## PC 20:4_17:0

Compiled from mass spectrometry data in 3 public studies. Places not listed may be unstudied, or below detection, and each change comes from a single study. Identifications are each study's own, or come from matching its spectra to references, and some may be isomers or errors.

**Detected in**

mPDAC1 cells (Mus musculus) [1 study]
pancreatic cancer cells (Mus musculus) [1 study]
CD8+ T cells (Mus musculus) [1 study]

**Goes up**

low-fiber purified diet vs chow, both with anti-PD-1 — serum of female C57BL/6J mice bearing subcutaneous tumors — 1.8× (n=8)

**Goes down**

lipid-depleted vs lipid-replete serum, in RPMI — KrasG12D; Trp53-null mouse pancreatic ductal adenocarcinoma cells (mPDAC1) cultured in RPMI-1640 — 2.6× (n=3)
lipid-depleted vs lipid-replete serum, in TIFM — KrasG12D; Trp53-null mouse pancreatic ductal adenocarcinoma cells (mPDAC1) cultured in TIFM — 2.4× (n=3)
lipid-depleted vs lipid-replete serum, in TIFM + arginine — KrasG12D; Trp53-null mouse pancreatic ductal adenocarcinoma cells (mPDAC1) cultured in TIFM supplemented with 1.149 mM arginine — 1.7× (n=3)